Title: DIABLO (Direct IAP-binding protein with low pI), Gallus gallus

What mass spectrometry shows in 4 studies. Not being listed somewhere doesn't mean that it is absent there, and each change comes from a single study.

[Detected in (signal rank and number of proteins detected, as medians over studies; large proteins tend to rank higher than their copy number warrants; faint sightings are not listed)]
* midbrain | #1400 of 5800 (1 study)
* liver | #1600 of 5300 (1 study)
* DT40 cells | #3000 of 6100 (1 study)
* brain | #3200 of 6300 (1 study)